Title: At1g56680 (chitinase), Arabidopsis thaliana

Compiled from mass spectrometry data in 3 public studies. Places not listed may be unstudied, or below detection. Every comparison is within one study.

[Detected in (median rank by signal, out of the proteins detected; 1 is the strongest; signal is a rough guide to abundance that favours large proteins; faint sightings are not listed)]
root | #2800 of 7100 (2 studies, 1700 to 3800)

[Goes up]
48 h white light vs 0 h (etiolated) [whole seedlings of Arabidopsis thaliana Col-0 grown 3 days in the dark]: 5.2× (n=3)
72 h white light vs 0 h (etiolated) [whole seedlings of Arabidopsis thaliana Col-0 grown 3 days in the dark]: 4.5× (n=3)
96 h white light vs 0 h (etiolated) [whole seedlings of Arabidopsis thaliana Col-0 grown 3 days in the dark]: 3.1× (n=3)